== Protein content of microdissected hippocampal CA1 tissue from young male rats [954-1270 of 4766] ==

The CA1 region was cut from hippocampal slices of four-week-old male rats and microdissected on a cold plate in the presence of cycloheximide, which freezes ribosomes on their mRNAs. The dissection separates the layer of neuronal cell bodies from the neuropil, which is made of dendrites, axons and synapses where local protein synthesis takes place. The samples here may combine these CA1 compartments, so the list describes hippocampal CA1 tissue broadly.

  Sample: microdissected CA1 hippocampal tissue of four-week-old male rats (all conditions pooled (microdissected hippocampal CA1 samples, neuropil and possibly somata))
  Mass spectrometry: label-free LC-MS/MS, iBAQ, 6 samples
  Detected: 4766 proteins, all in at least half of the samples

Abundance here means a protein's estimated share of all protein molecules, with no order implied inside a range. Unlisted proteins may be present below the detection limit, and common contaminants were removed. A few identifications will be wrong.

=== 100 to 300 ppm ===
  6430548M08Rikl (RIKEN cDNA 6430548M08 gene like)
  Aars1 (Alanine--tRNA ligase, cytoplasmic)
  Acad9 (Complex I assembly factor ACAD9, mitochondrial)
  Acsbg1 (Long-chain-fatty-acid--CoA ligase ACSBG1)
  Acsl6 (Long-chain-fatty-acid--CoA ligase 6)
  Agap2 (Arf-GAP with GTPase, ANK repeat and PH domain-containing protein 2)
  Akap5 (A-kinase anchor protein 5)
  Aldh1b1 (Aldehyde dehydrogenase X, mitochondrial)
  Aldh9a1 (4-trimethylaminobutyraldehyde dehydrogenase)
  Anxa5 (Annexin A5)
  Arf6 (ADP-ribosylation factor 6)
  Bcat1 (Branched-chain-amino-acid aminotransferase, cytosolic)
  Blvra (Biliverdin reductase A)
  Cbx3 (Chromobox 3)
  Chmp5 (Charged multivesicular body protein 5)
  Chordc1 (Cysteine and histidine-rich domain-containing protein 1)
  Cntnap1 (Contactin-associated protein 1)
  Cops4 (COP9 signalosome complex subunit 4)
  Ctnna2 (Catenin alpha-2)
  Cttnbp2 (Cortactin-binding protein 2)
  Cyb5r1 (NADH-cytochrome b5 reductase 1)
  Dnpep (Aspartyl aminopeptidase)
  Dtd1 (D-tyrosyl-tRNA(Tyr) deacylase)
  Dync1i1 (Cytoplasmic dynein 1 intermediate chain 1)
  Dync1li1 (Cytoplasmic dynein 1 light intermediate chain 1)
  Erc2 (ERC protein 2)
  Ezr (Ezrin)
  Gabrb1 (Gamma-aminobutyric acid receptor subunit beta-1)
  Gnas (Guanine nucleotide-binding protein G(s) subunit alpha isoforms short)
  Gng10 (Guanine nucleotide-binding protein subunit gamma)
  Gng12 (Guanine nucleotide-binding protein subunit gamma)
  Gphn (Gephyrin)
  Grin1 (Glutamate receptor ionotropic, NMDA 1)
  Gsr (glutathione-disulfide reductase)
  Guk1 (Guanylate kinase)
  H1-5 (Histone H1.5)
  Hacd3 (Very-long-chain (3R)-3-hydroxyacyl-CoA dehydratase)
  Hdgfl3 (Hepatoma-derived growth factor-related protein 3)
  Hint2 (Histidine triad nucleotide binding protein 2)
  Hnrnpc (Heterogeneous nuclear ribonucleoprotein C)
  Hspa4l (Heat shock 70 kDa protein 4L)
  Kif2a (Kinesin-like protein KIF2A)
  Lgi1 (Leucine-rich glioma-inactivated protein 1)
  Lypla2 (Acyl-protein thioesterase 2)
  Map2k4 (Dual specificity mitogen-activated protein kinase kinase 4)
  Myadm (Myeloid-associated differentiation marker)
  Nans (N-acetylneuraminate-9-phosphate synthase)
  Nap1l1 (Nucleosome assembly protein 1-like 1)
  Nceh1 (Neutral cholesterol ester hydrolase 1)
  Negr1 (Neuronal growth regulator 1)
  Pacs1 (Phosphofurin acidic cluster sorting protein 1)
  Pdcd5 (Programmed cell death protein 5)
  Pfdn1 (Prefoldin subunit 1)
  Ppp2r5e (Serine/threonine-protein phosphatase 2A 56 kDa regulatory subunit)
  Prdx4 (Peroxiredoxin-4)
  Prkar1a (cAMP-dependent protein kinase type I-alpha regulatory subunit)
  Psmc5 (26S proteasome regulatory subunit 8)
  Ptprz1 (Receptor-type tyrosine-protein phosphatase zeta)
  Rab5a (Ras-related protein Rab-5A)
  Rcn2 (Reticulocalbin-2)
  Rida (2-iminobutanoate/2-iminopropanoate deaminase)
  Rnh1 (Ribonuclease inhibitor)
  Rps10 (Small ribosomal subunit protein eS10)
  Rps15 (Small ribosomal subunit protein uS19)
  Scamp3 (Secretory carrier-associated membrane protein)
  Sec14l2 (SEC14-like protein 2)
  Sgip1 (SH3-containing GRB2-like protein 3-interacting protein 1)
  Shank1 (SH3 and multiple ankyrin repeat domains protein 1)
  Slc2a1 (Solute carrier family 2, facilitated glucose transporter member 1)
  Slc4a4 (Electrogenic sodium bicarbonate cotransporter 1)
  Slc6a11 (Sodium- and chloride-dependent GABA transporter 3)
  Snph (Syntaphilin)
  Snrpd1
  Snrpf (Small nuclear ribonucleoprotein F)
  Srr (Serine racemase)
  Strap (Serine-threonine kinase receptor-associated protein)
  Strn (Striatin)
  Stx7 (Syntaxin-7)
  Tbcb (Tubulin-folding cofactor B)
  Thop1 (Thimet oligopeptidase)
  Tpd52l2 (Tumor protein D54)
  Tpp2 (Tripeptidyl-peptidase 2)
  Ubqln1 (Ubiquilin-1)
  Usp14 (Ubiquitin carboxyl-terminal hydrolase)

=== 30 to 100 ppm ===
  A0A0G2KAL9
  A0A140TAA1
  Abhd12 (Lysophosphatidylserine lipase ABHD12)
  Abi2 (Abl-interactor 2)
  Abr (Active breakpoint cluster region-related protein)
  Aco1 (Aconitate hydratase)
  Acyp2 (Acylphosphatase-2)
  Adk (Adenosine kinase)
  Adsl (Adenylosuccinate lyase)
  Adss (Adenylosuccinate synthetase isozyme 2)
  Agfg1 (Arf-GAP domain and FG repeat-containing protein 1)
  Agk (Acylglycerol kinase, mitochondrial)
  Aimp1 (Aminoacyl tRNA synthetase complex-interacting multifunctional protein 1)
  Ak3 (GTP:AMP phosphotransferase AK3, mitochondrial)
  Akr7a2 (Aflatoxin B1 aldehyde reductase member 2)
  Aldh7a1 (Alpha-aminoadipic semialdehyde dehydrogenase)
  Anxa7 (Annexin)
  Ap1m1 (AP-1 complex subunit mu-1)
  Ap3d1 (AP-3 complex subunit delta-1)
  Appl1 (Adaptor protein, phosphotyrosine interacting with PH domain and leucine zipper 1)
  Aprt (Adenine phosphoribosyltransferase)
  Arhgef2 (Rho guanine nucleotide exchange factor 2)
  Arl15 (ADP-ribosylation factor-like protein 15)
  Arl6ip1 (ADP-ribosylation factor like GTPase 6 interacting protein 1)
  Armc1 (Armadillo repeat-containing protein 1)
  Armc10 (Armadillo repeat-containing protein 10)
  Atic (Bifunctional purine biosynthesis protein ATIC)
  Auh (Methylglutaconyl-CoA hydratase, mitochondrial)
  Banf1 (Barrier-to-autointegration factor)
  Bpnt1 (3'(2'),5'-bisphosphate nucleotidase 1)
  Btf3l4 (Transcription factor BTF3)
  Camk2g (Calcium/calmodulin-dependent protein kinase type II subunit gamma)
  Cask (Peripheral plasma membrane protein CASK)
  Cbs (Cystathionine beta-synthase)
  Cck (Cholecystokinin)
  Ccsap
  Cdipt (CDP-diacylglycerol--inositol 3-phosphatidyltransferase)
  Cisd2 (CDGSH iron sulfur domain 2)
  Clasp2 (CLIP-associating protein 2)
  Clpp (ATP-dependent Clp protease proteolytic subunit)
  Cnksr2 (Connector enhancer of kinase suppressor of ras 2)
  Cnn3 (Calponin-3)
  Cops2 (COP9 signalosome complex subunit 2)
  Copz1 (Coatomer subunit zeta)
  Coro2b (Coronin)
  Cracdl (CRACD like)
  Crtc1 (CREB-regulated transcription coactivator 1)
  Csnk2a2 (Casein kinase II subunit alpha)
  Cuta (Protein CutA)
  Cyfip1 (Cytoplasmic FMR1-interacting protein)
  Dclk2 (Serine/threonine-protein kinase DCLK2)
  Dctn4 (Dynactin subunit 4)
  Ddah2 (Putative hydrolase DDAH2)
  Ddb1 (DNA damage-binding protein 1)
  Denr (Density-regulated protein)
  Dmtn (Dematin actin binding protein)
  Dnaja1 (DnaJ homolog subfamily A member 1)
  Dnaja2 (DnaJ homolog subfamily A member 2)
  Dnm2 (Dynamin-2)
  Eef1d (Elongation factor 1-delta)
  Ehd1 (EH domain-containing protein 1)
  Eif2s3 (Eukaryotic translation initiation factor 2 subunit 3, X-linked)
  Eif4a1 (RNA helicase)
  Eif4e (Eukaryotic translation initiation factor 4E)
  Eif6 (Eukaryotic translation initiation factor 6)
  Eipr1 (EARP and GARP complex-interacting protein 1)
  Elavl1 (ELAV-like protein 1)
  Enoph1 (Enolase-phosphatase E1)
  Epb41l2 (Erythrocyte membrane protein band 4.1-like 2)
  Epm2aip1 (EPM2A interacting protein 1)
  Erp44
  Faah (Fatty-acid amide hydrolase 1)
  Fabp3 (Fatty acid-binding protein, heart)
  Fbxl16 (F-box/LRR-repeat protein 16)
  Fhl1 (Four and a half LIM domains protein 1)
  Fis1 (Mitochondrial fission 1 protein)
  Flot1 (Flotillin-1)
  Flot2 (Flotillin-2)
  Frrs1l (DOMON domain-containing protein FRRS1L)
  Fxyd6 (FXYD domain-containing ion transport regulator 6)
  G3bp2 (Ras GTPase-activating protein-binding protein 2)
  Glod4 (Glyoxalase domain-containing protein 4)
  Glrx3 (Glutaredoxin-3)
  Gmppb
  Gna11 (Guanine nucleotide-binding protein subunit alpha-11)
  Gng4 (Guanine nucleotide-binding protein subunit gamma)
  Gorasp2 (Golgi reassembly-stacking protein 2)
  Gpd1 (Glycerol-3-phosphate dehydrogenase [NAD(+)], cytoplasmic)
  Gpr158 (Metabotropic glycine receptor)
  Gpr37l1 (G-protein coupled receptor 37-like 1)
  Gps1 (COP9 signalosome complex subunit 1)
  Gpx4 (Phospholipid hydroperoxide glutathione peroxidase)
  Grpel1 (GrpE protein homolog 1, mitochondrial)
  Gsn (Gelsolin)
  Gspt1 (G1 to S phase transition 1)
  Hepacam (Hepatic and glial cell adhesion molecule)
  Hint3 (Adenosine 5'-monophosphoramidase HINT3)
  Hnrnpdl (Heterogeneous nuclear ribonucleoprotein D-like)
  Hnrnph2 (Heterogeneous nuclear ribonucleoprotein H2)
  Hnrnpr (Heterogeneous nuclear ribonucleoprotein Q)
  Iqsec1 (IQ motif and SEC7 domain-containing protein 1)
  Ist1 (IST1 homolog)
  Itpr1 (Inositol 1,4,5-trisphosphate-gated calcium channel ITPR1)
  Kcnma1 (Calcium-activated potassium channel subunit alpha-1)
  Khdrbs1 (KH domain-containing, RNA-binding, signal transduction-associated protein 1)
  Khsrp (Far upstream element-binding protein 2)
  Kif5c (Kinesin heavy chain isoform 5C)
  Klc1 (Kinesin light chain 1)
  Kpna4 (Importin subunit alpha)
  L1cam (Neural cell adhesion molecule L1)
  LAR-PTP2 (Protein-tyrosine-phosphatase)
  Lingo1 (Lingo1 protein)
  LOC100911713
  Lrrc59 (Leucine-rich repeat-containing protein 59)
  Lrrc7 (Leucine-rich repeat-containing protein 7)
  Macroh2a1 (Core histone macro-H2A.1)
  Map6d1
  Mapk10 (Mitogen-activated protein kinase 10)
  Mapk3 (Mitogen-activated protein kinase 3)
  Mcts1 (Malignant T-cell-amplified sequence 1)
  Me1 (NADP-dependent malic enzyme)
  Me3 (Malic enzyme)
  Mog (Myelin-oligodendrocyte glycoprotein)
  Mpst (3-mercaptopyruvate sulfurtransferase)
  Naxe (NAD(P)H-hydrate epimerase)
  Ncl (Nucleolin)
  Nefh (Neurofilament heavy polypeptide)
  Nit1 (Deaminated glutathione amidase)
  Nit2 (Omega-amidase NIT2)
  Nlgn3 (Neuroligin-3)
  Nono (Non-POU domain-containing octamer-binding protein)
  Npm1 (Nucleophosmin)
  Nrxn3 (Neurexin-3)
  Nudc (Nuclear migration protein nudC)
  Numbl (Numb-like protein)
  Ociad1 (OCIA domain-containing protein 1)
  Olfm1 (Noelin)
  Pa2g4 (Proliferation-associated protein 2G4)
  Pak3 (Serine/threonine-protein kinase PAK 3)
  Pcbp4
  Pdcd6 (Programmed cell death protein 6)
  Pdcd6ip (Programmed cell death 6-interacting protein)
  Pfdn2 (Prefoldin subunit 2)
  Pfdn6 (Prefoldin subunit 6)
  Pgm2l1 (Phosphoglucomutase 2-like 1)
  Pgm3 (Phosphoacetylglucosamine mutase)
  Phactr1 (Phosphatase and actin regulator 1)
  Pithd1
  Pld3 (5'-3' exonuclease PLD3)
  Plpp3 (Phospholipid phosphatase 3)
  Plppr2 (Phospholipid phosphatase-related protein type 2)
  Por (NADPH--cytochrome P450 reductase)
  Ppa2 (inorganic diphosphatase)
  Ppfia3 (Liprin-alpha-3)
  Ppm1a (Protein phosphatase 1A)
  Ppme1 (Protein phosphatase methylesterase 1)
  Ppp1r1a (Protein phosphatase 1 regulatory subunit 1A)
  Ppp1r2 (Protein phosphatase inhibitor 2)
  Ppp2r5d (Serine/threonine-protein phosphatase 2A 56 kDa regulatory subunit)
  Ppp5c (Serine/threonine-protein phosphatase 5)
  Praf2 (PRA1 family protein)
  Prkar2a (cAMP-dependent protein kinase type II-alpha regulatory subunit)
  Prpf19 (Pre-mRNA-processing factor 19)
  Prpsap2 (Phosphoribosyl pyrophosphate synthase-associated protein 2)
  Psmb3 (Proteasome subunit beta type-3)
  Psmb7 (Proteasome subunit beta type-7)
  Psmc1 (26S proteasome regulatory subunit 4)
  Psmc2 (26S proteasome regulatory subunit 7)
  Psmc3 (26S proteasome regulatory subunit 6A)
  Psmc4 (26S proteasome regulatory subunit 6B)
  Psmd1 (26S proteasome non-ATPase regulatory subunit 1)
  Psmd13 (26S proteasome non-ATPase regulatory subunit 13)
  Psmd14
  Psmd2 (26S proteasome non-ATPase regulatory subunit 2)
  Psmd3
  Psmd6 (26S proteasome non-ATPase regulatory subunit 6)
  Pygm (Glycogen phosphorylase, muscle form)
  Rab21 (Ras-related protein Rab-21)
  Rab35 (Ras-related protein Rab-35)
  Rab6a (Ras-related protein Rab-6A)
  Rap1a (Ras-related protein Rap-1A)
  Rheb (GTP-binding protein Rheb)
  Rnf14 (RBR-type E3 ubiquitin transferase)
  Rnpep (Aminopeptidase B)
  Rpl34 (Large ribosomal subunit protein eL34)
  Rpl9 (Large ribosomal subunit protein uL6)
  Rpn1 (Dolichyl-diphosphooligosaccharide--protein glycosyltransferase subunit 1)
  Rpn2 (Dolichyl-diphosphooligosaccharide--protein glycosyltransferase subunit 2)
  Rps23 (Small ribosomal subunit protein uS12)
  Rtcb (RNA-splicing ligase RtcB homolog)
  Samm50 (Sorting and assembly machinery component 50 homolog)
  Sar1a (small monomeric GTPase)
  Sec13 (Protein SEC13 homolog)
  Septin9 (Septin-9)
  Serbp1 (SERPINE1 mRNA-binding protein 1)
  Set (Protein SET)
  Setd7 (Histone-lysine N-methyltransferase SETD7)
  Sgtb (Small glutamine-rich tetratricopeptide repeat-containing protein beta)
  Sh3bgrl2 (SH3 domain-binding glutamic acid-rich-like protein)
  Shisa6 (Shisa family member 6)
  Slc25a1 (Tricarboxylate transport protein, mitochondrial)
  Slc30a3 (Probable proton-coupled zinc antiporter SLC30A3)
  Slc6a17 (Sodium-dependent neutral amino acid transporter SLC6A17)
  Sncg (Gamma-synuclein)
  Snd1 (Staphylococcal nuclease domain-containing protein 1)
  Snrpepl2 (Small nuclear ribonucleoprotein E)
  Src (Proto-oncogene tyrosine-protein kinase Src)
  Stam (Signal transducing adaptor molecule)
  Strn4 (Strn4 protein)
  Stxbp5 (Syntaxin-binding protein 5)
  Sugt1 (Protein SGT1 homolog)
  Syt7 (Synaptotagmin-7)
  Tf (Signal recognition particle receptor subunit beta)
  Tfg (RCG52996, isoform CRA_a)
  Tmed10 (Transmembrane emp24 domain-containing protein 10)
  Tmem11 (Transmembrane protein 11, mitochondrial)
  Tmem30a (Cell cycle control protein 50A)
  Tmem65 (RGD1563224 protein)
  Tmx1 (Thioredoxin-related transmembrane protein 1)
  Tnc (Tenascin)
  Tomm40 (Mitochondrial import receptor subunit TOM40 homolog)
  Txndc17 (Thioredoxin domain-containing protein 17)
  Ube2k (Ubiquitin-conjugating enzyme E2K)
  Ugp2 (UTP--glucose-1-phosphate uridylyltransferase)
  Uso1 (General vesicular transport factor p115)
  Vamp3 (Vesicle-associated membrane protein 3)
  Wars1 (Tryptophan--tRNA ligase, cytoplasmic)
  Wdr13 (WD repeat domain 13)
  Wdr37 (WD repeat-containing protein 37)
  Wdr47 (WD repeat domain 47)
  Wdr77 (Methylosome protein WDR77)
  Xpnpep1 (Xaa-Pro aminopeptidase 1)
  Zwint (Outer kinetochore KNL1 complex subunit ZWINT)